larp4b (La ribonucleoprotein 4B), Danio rerio [A0A8M9PU52]

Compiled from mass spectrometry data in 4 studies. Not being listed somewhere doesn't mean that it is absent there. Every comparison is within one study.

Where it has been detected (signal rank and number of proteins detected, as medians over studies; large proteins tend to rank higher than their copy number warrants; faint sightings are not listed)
• larval trunk — rank 760 of 5700 (1 study)
• sperm — rank 1600 of 4700 (1 study)
• liver — rank 2500 of 5200 (1 study)
• embryo — rank 3900 of 7700 (1 study)